== EF-hand domain-containing protein D2 (EFHD2), Salmo salar ==

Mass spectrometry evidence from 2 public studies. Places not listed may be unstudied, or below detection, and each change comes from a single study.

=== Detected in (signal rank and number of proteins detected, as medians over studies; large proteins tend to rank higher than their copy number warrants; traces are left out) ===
- cerebellum [no. 670 of 9300 (1 study)]
- telencephalon [no. 770 of 9700 (1 study)]
- optic tectum [no. 820 of 9400 (1 study)]
- skin mucus [no. 300 of 860 (1 study)]
- medulla oblongata [no. 1100 of 9100 (1 study)]
- pituitary gland [no. 2300 of 9400 (1 study)]